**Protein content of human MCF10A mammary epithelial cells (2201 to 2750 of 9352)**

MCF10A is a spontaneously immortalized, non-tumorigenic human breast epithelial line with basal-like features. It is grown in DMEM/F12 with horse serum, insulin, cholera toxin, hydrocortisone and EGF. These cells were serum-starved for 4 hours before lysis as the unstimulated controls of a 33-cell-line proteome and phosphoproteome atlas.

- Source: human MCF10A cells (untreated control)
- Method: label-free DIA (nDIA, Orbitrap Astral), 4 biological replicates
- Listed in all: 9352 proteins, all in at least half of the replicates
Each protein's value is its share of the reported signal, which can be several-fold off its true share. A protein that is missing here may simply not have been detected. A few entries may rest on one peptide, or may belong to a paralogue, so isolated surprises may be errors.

SLC29A1: 62 ppm; EXOC4: 62 ppm; PDLIM4: 62 ppm; MSH2: 62 ppm; NIT1: 62 ppm; SNRPF: 62 ppm; LIN7A: 62 ppm; SMCHD1: 62 ppm; RBM34: 62 ppm.
MBNL1: 62 ppm; TNRC6C: 62 ppm; DNAJC11: 62 ppm; GUK1: 62 ppm; ZNRD2: 62 ppm; PDS5A: 62 ppm; SRA1: 62 ppm; PPP2R5E: 62 ppm; UBTF: 62 ppm.
MSH6: 62 ppm; KLC4: 62 ppm; SEC23B: 62 ppm; IMPDH1: 62 ppm; YIPF6: 62 ppm; WASH3P/WASH2P: 62 ppm; NDUFB1: 62 ppm; TBRG4: 61 ppm; DPM3: 61 ppm.
LSM1: 61 ppm; ATG7: 61 ppm; UTP15: 61 ppm; KPNA5: 61 ppm; CASP1: 61 ppm; PGM3: 61 ppm; TRA2A: 61 ppm; BNIP1: 61 ppm; MYO18A: 61 ppm.
NDUFAF4: 61 ppm; GNB1: 61 ppm; SP140L: 61 ppm; SLC12A2: 61 ppm; SF3B4: 61 ppm; FER1L4: 61 ppm; SNX6: 61 ppm; MTCH1: 61 ppm; EGFR: 61 ppm.
TMEM123: 60 ppm; SCPEP1: 60 ppm; SEPHS1: 60 ppm; DERPC: 60 ppm; VWA8: 60 ppm; INF2: 60 ppm; SLTM: 60 ppm; USP9X: 60 ppm; AP2A2: 60 ppm.
MRPL21: 60 ppm; RTCA: 60 ppm; CDK2: 60 ppm; C12orf57: 60 ppm; MYO6: 60 ppm; MRPS15: 60 ppm; NUDT3: 60 ppm; CORO1A: 60 ppm; ATP6V0C: 60 ppm.
P4HA2: 59 ppm; NUFIP2: 59 ppm; WDR11: 59 ppm; MYO1E: 59 ppm; USP39: 59 ppm; UBQLN1: 59 ppm; TRIM16: 59 ppm; WDR3: 59 ppm; CDK16: 59 ppm.
NOL11: 59 ppm; AIP: 59 ppm; ATP6V1C1: 59 ppm; NADK2: 59 ppm; AKR1C2: 59 ppm; CDC73: 59 ppm; SELENBP1: 59 ppm; NOP53: 59 ppm; GRWD1: 59 ppm.
DENR: 59 ppm; NEMF: 59 ppm; ALG5: 59 ppm; ZNF185: 59 ppm; LARP4B: 59 ppm; CARS2: 59 ppm; WASF2: 59 ppm; EIF4EBP1: 58 ppm; MRPS17: 58 ppm.
AGL: 58 ppm; DHX30: 58 ppm; CCDC43: 58 ppm; GDI1: 58 ppm; PAWR: 58 ppm; ADD1: 58 ppm; MCAM: 58 ppm; KIAA1217: 58 ppm; RPRD1A: 58 ppm.
RAB4A: 58 ppm; BCAT2: 58 ppm; CEBPZ: 58 ppm; OSGEP: 58 ppm; ADI1: 58 ppm; CTSK: 58 ppm; AFDN: 58 ppm; ZC3H14: 58 ppm; RAB5B: 58 ppm.
CPSF3: 58 ppm; CCDC124: 58 ppm; BID: 58 ppm; EIF2B5: 58 ppm; RAB6D: 58 ppm; CHD3: 57 ppm; MSTO1: 57 ppm; BMS1: 57 ppm; THBS1: 57 ppm.
FIP1L1: 57 ppm; GOLGA2: 57 ppm; NDUFA6: 57 ppm; GRB2: 57 ppm; PLCB3: 57 ppm; SMC2: 57 ppm; TRIP11: 57 ppm; PRPSAP2: 57 ppm; SH3GLB2: 57 ppm.
MAGT1: 57 ppm; YME1L1: 57 ppm; MAPK3: 57 ppm; NDUFAF3: 57 ppm; PTGR1: 57 ppm; OGT: 57 ppm; DNAJC10: 57 ppm; RAB8A: 57 ppm; GLMN: 57 ppm.
NUDCD1: 56 ppm; AKR7L: 56 ppm; MRPS18A: 56 ppm; PLAA: 56 ppm; USP15: 56 ppm; ERMP1: 56 ppm; ATP6V1F: 56 ppm; SAP18: 56 ppm; TMEM263: 56 ppm.
MRPS11: 56 ppm; CHERP: 56 ppm; MRPL48: 56 ppm; PFDN4: 56 ppm; CASP6: 56 ppm; C3: 56 ppm; ARHGEF1: 56 ppm; SH3KBP1: 56 ppm; PHF5A: 56 ppm.
CPT2: 56 ppm; LSM12: 56 ppm; NPTN: 56 ppm; RBM28: 56 ppm; CCDC83: 56 ppm; RBM17: 56 ppm; CFAP20: 56 ppm; SLFN11: 56 ppm; RABAC1: 56 ppm.
ARHGAP18: 56 ppm; GNAQ: 56 ppm; IVL: 56 ppm; FXN: 56 ppm; RGPD4: 56 ppm; NUP35: 56 ppm; ITPK1: 56 ppm; ATG9A: 55 ppm; DDAH2: 55 ppm.
CHAMP1: 55 ppm; RELA: 55 ppm; MIPEP: 55 ppm; EXOSC4: 55 ppm; SUPV3L1: 55 ppm; OR4K3: 55 ppm; GMDS: 55 ppm; CNOT9: 55 ppm; MAP3K20: 55 ppm.
TYMP: 55 ppm; GNG5: 55 ppm; DNAJC2: 55 ppm; LIN7C: 55 ppm; LZIC: 55 ppm; DDX56: 55 ppm; OSBPL10: 55 ppm; DIP2B: 55 ppm; GCDH: 55 ppm.
PNMA3: 55 ppm; QTRT1: 55 ppm; HTRA2: 55 ppm; PKN2: 55 ppm; GATAD2B: 55 ppm; OAS3: 55 ppm; PRKAR1A: 54 ppm; PEX14: 54 ppm; THUMPD1: 54 ppm.
SNAP29: 54 ppm; L2HGDH: 54 ppm; TXNRD2: 54 ppm; ABI1: 54 ppm; LRPAP1: 54 ppm; RPE: 54 ppm; PEX19: 54 ppm; SHC1: 54 ppm; USP8: 54 ppm.
RPS6KA3: 54 ppm; FUNDC2: 54 ppm; MRPS31: 54 ppm; SKIC8: 54 ppm; CSTF1: 54 ppm; GOPC: 54 ppm; HSDL2: 54 ppm; BAZ1B: 54 ppm; RDH13: 54 ppm.
CHP1: 54 ppm; LRRFIP2: 54 ppm; CYP51A1: 54 ppm; RBM42: 54 ppm; DLG1: 54 ppm; MRI1: 54 ppm; CHMP4A: 54 ppm; BPNT2: 54 ppm; PAPOLA: 53 ppm.
GBA1: 53 ppm; ZW10: 53 ppm; TRIQK: 53 ppm; NDUFB5: 53 ppm; CCDC51: 53 ppm; EHD2: 53 ppm; WDR5: 53 ppm; MINPP1: 53 ppm; CPD: 53 ppm.
FDFT1: 53 ppm; HEATR3: 53 ppm; LCLAT1: 53 ppm; NEK9: 53 ppm; SCYL2: 53 ppm; LYRM4: 53 ppm; TMEM11: 53 ppm; GLYR1: 53 ppm; TRAPPC1: 53 ppm.
RAB32: 53 ppm; CEBPB: 53 ppm; PXN: 53 ppm; CHRAC1: 53 ppm; CPS1: 53 ppm; CSNK2A2: 53 ppm; SPAG9: 52 ppm; MCU: 52 ppm; RBM12: 52 ppm.
OTUD6B: 52 ppm; SNAP23: 52 ppm; AATF: 52 ppm; NOP16: 52 ppm; CLTA: 52 ppm; PLPBP: 52 ppm; TIMM8A: 52 ppm; YIPF4: 52 ppm; PPIL1: 52 ppm.
NIF3L1: 52 ppm; ABI2: 52 ppm; ANKRD17: 52 ppm; STAT6: 52 ppm; SF3B5: 52 ppm; GIT1: 52 ppm; MPZL1: 52 ppm; PNPLA8: 52 ppm; PDLIM2: 52 ppm.
CD82: 52 ppm; S100A4: 52 ppm; WDR26: 52 ppm; PDIA5: 52 ppm; ATP2B3: 52 ppm; ILK: 52 ppm; SLC30A1: 52 ppm; POLE3: 52 ppm; PSMB9: 52 ppm.
IFT25: 51 ppm; TNS4: 51 ppm; UBL5: 51 ppm; PTDSS1: 51 ppm; TMX4: 51 ppm; CRABP1: 51 ppm; TMEM214: 51 ppm; AUP1: 51 ppm; CUL2: 51 ppm.
MRPS6: 51 ppm; ROCK2: 51 ppm; LEMD2: 51 ppm; GYG1: 51 ppm; GEMIN5: 51 ppm; ABLIM1: 51 ppm; AIDA: 51 ppm; AGPAT3: 51 ppm; PPP1R13L: 51 ppm.
PRRC2A: 51 ppm; LIG3: 51 ppm; LEMD3: 51 ppm; GPRC5A: 51 ppm; SVIL: 51 ppm; PPP2R5A: 51 ppm; NHLRC2: 51 ppm; GPD1L: 51 ppm; AURKAIP1: 51 ppm.
C8orf33: 51 ppm; LPCAT2: 51 ppm; ALDH6A1: 51 ppm; LARS2: 51 ppm; HEBP1: 51 ppm; PRPSAP1: 51 ppm; MYOM1: 51 ppm; PPP2R2D: 51 ppm; CHMP2A: 51 ppm.
EVPL: 50 ppm; SLC12A4: 50 ppm; ACADSB: 50 ppm; VSNL1: 50 ppm; FKBP11: 50 ppm; MRPL55: 50 ppm; CISD1: 50 ppm; UAP1L1: 50 ppm; DERA: 50 ppm.
COMMD2: 50 ppm; ARFGEF1: 50 ppm; MT-ND3: 50 ppm; IGBP1: 50 ppm; TBC1D15: 50 ppm; CLCA2: 50 ppm; METAP2: 50 ppm; NUDT19: 50 ppm; TMED3: 50 ppm.
ERC1: 50 ppm; RABGGTB: 50 ppm; SYMPK: 50 ppm; NBN: 50 ppm; CHMP5: 50 ppm; WDR82: 50 ppm; PPIC: 50 ppm; SLAIN2: 50 ppm; PWP1: 50 ppm.
KIF7: 50 ppm; RPA2: 50 ppm; COL17A1: 50 ppm; SYNE2: 50 ppm; MRPS35: 50 ppm; VRK1: 50 ppm; MARCKSL1: 49 ppm; PACSIN3: 49 ppm; ACOT1: 49 ppm.
CUL5: 49 ppm; WIPF2: 49 ppm; APIP: 49 ppm; MMS19: 49 ppm; SIGMAR1: 49 ppm; GNA15: 49 ppm; FTH1: 49 ppm; MRPL13: 49 ppm; PPP1R18: 49 ppm.
DRAP1: 49 ppm; SRSF5: 49 ppm; IDH3G: 49 ppm; UBFD1: 49 ppm; CLPB: 49 ppm; TUBGCP2: 49 ppm; RAVER1: 49 ppm; GIGYF2: 49 ppm; WDR36: 49 ppm.
LAS1L: 49 ppm; ATP13A1: 49 ppm; DAG1: 49 ppm; UBE3C: 49 ppm; SNTB2: 49 ppm; CFAP54: 48 ppm; NOC4L: 48 ppm; EFL1: 48 ppm; TMED5: 48 ppm.
DOCK9: 48 ppm; DDI2: 48 ppm; PHYHIP: 48 ppm; GPX4: 48 ppm; MFF: 48 ppm; IGF2R: 48 ppm; VAV2: 48 ppm; CNOT2: 48 ppm; UTP20: 48 ppm.
EMC8: 48 ppm; SHMT1: 48 ppm; FBXO22: 48 ppm; CDK11B: 48 ppm; TFB1M: 48 ppm; SLC39A14: 48 ppm; DFFA: 48 ppm; SEC24B: 48 ppm; C11orf54: 48 ppm.
DDX54: 48 ppm; HBS1L: 48 ppm; HEPH: 48 ppm; EML3: 48 ppm; CDC42BPB: 48 ppm; STEAP3: 48 ppm; YKT6: 48 ppm; PTER: 48 ppm; CDCP1: 48 ppm.
LANCL2: 48 ppm; PCDHA8: 48 ppm; COX6B1: 48 ppm; PAM16: 48 ppm; EXOC3: 48 ppm; YTHDF3: 48 ppm; ALAD: 48 ppm; ARFGAP2: 47 ppm; BCL10: 47 ppm.
FAF1: 47 ppm; KRT1: 47 ppm; SCAMP1: 47 ppm; HTT: 47 ppm; CELF1: 47 ppm; CLPTM1: 47 ppm; IST1: 47 ppm; HMGCS1: 47 ppm; STING1: 47 ppm.
TARS2: 47 ppm; MYADM: 47 ppm; RAB27A: 47 ppm; NUP37: 47 ppm; LIPA: 47 ppm; RAP2B: 47 ppm; SRPK1: 47 ppm; RBM27: 47 ppm; MAPKAPK3: 47 ppm.
POLR1G: 47 ppm; ERG28: 47 ppm; PODXL: 47 ppm; KPNA1: 47 ppm; LRRC57: 47 ppm; NKRF: 47 ppm; SLC27A4: 47 ppm; THOC3: 47 ppm; EXOC8: 47 ppm.
TPD52L1: 47 ppm; SRPRA: 47 ppm; TP53RK: 47 ppm; ZNF326: 47 ppm; YAP1: 47 ppm; OSBP: 47 ppm; PIR: 47 ppm; VPS45: 47 ppm; FHL1: 46 ppm.
YIPF5: 46 ppm; TOLLIP: 46 ppm; LSR: 46 ppm; WNK1: 46 ppm; ZNF638: 46 ppm; SLC7A1: 46 ppm; ATG4B: 46 ppm; EMC7: 46 ppm; AARS2: 46 ppm.
SNRPC: 46 ppm; ROCK1: 46 ppm; GTF2A1: 46 ppm; CASP7: 46 ppm; NUP160: 46 ppm; LACTB2: 46 ppm; PPP2R1B: 46 ppm; NUDT9: 46 ppm; CUL1: 46 ppm.
B4GALT1: 46 ppm; LNPK: 46 ppm; SEC16A: 46 ppm; PRORP: 46 ppm; PIH1D1: 46 ppm; CAPNS2: 46 ppm; MCCC1: 46 ppm; PIK3C3: 46 ppm; PPFIBP1: 46 ppm.
RAB13: 46 ppm; EXOSC2: 46 ppm; THEM6: 46 ppm; DBR1: 46 ppm; ATP6AP2: 46 ppm; STXBP2: 45 ppm; ILVBL: 45 ppm; NHSL3: 45 ppm; METTL13: 45 ppm.
ABCF3: 45 ppm; ADGB: 45 ppm; MICALL1: 45 ppm; YLPM1: 45 ppm; MED15: 45 ppm; NUCB2: 45 ppm; TUBB8: 45 ppm; SMAD9: 45 ppm; PIK3C2A: 45 ppm.
NRBP1: 45 ppm; PARN: 45 ppm; ITGB5: 45 ppm; FHL2: 45 ppm; APOOL: 45 ppm; ASCC3: 45 ppm; EXOC2: 45 ppm; MRPL4: 45 ppm; PIP4K2C: 45 ppm.
PITPNA: 45 ppm; TMEM192: 45 ppm; PARVA: 45 ppm; NELFCD: 45 ppm; VPS4A: 45 ppm; PUDP: 45 ppm; PTBP3: 45 ppm; ORC4: 45 ppm; MRPL23: 45 ppm.
AP1M2: 45 ppm; GPN1: 44 ppm; ATP6V1G1: 44 ppm; UBE2Q2: 44 ppm; EXOSC10: 44 ppm; UTP14C: 44 ppm; GATD1: 44 ppm; KDM1A: 44 ppm; STX4: 44 ppm.
COBLL1: 44 ppm; AP1S1: 44 ppm; COQ8A: 44 ppm; UXT: 44 ppm; SEH1L: 44 ppm; CLPTM1L: 44 ppm; ACSS2: 44 ppm; DHX57: 44 ppm; RFC5: 44 ppm.
RAB9A: 44 ppm; TFB2M: 44 ppm; ACBD6: 44 ppm; NT5DC1: 44 ppm; PNO1: 44 ppm; GCA: 44 ppm; SUMF2: 44 ppm; CSTF3: 44 ppm; AHCTF1: 44 ppm.
RASA1: 44 ppm; APP: 44 ppm; GMPPA: 44 ppm; NAPRT: 44 ppm; PPIE: 44 ppm; CSNK1D: 44 ppm; RAF1: 44 ppm; SNF8: 44 ppm; DCAKD: 44 ppm.
EPDR1: 44 ppm.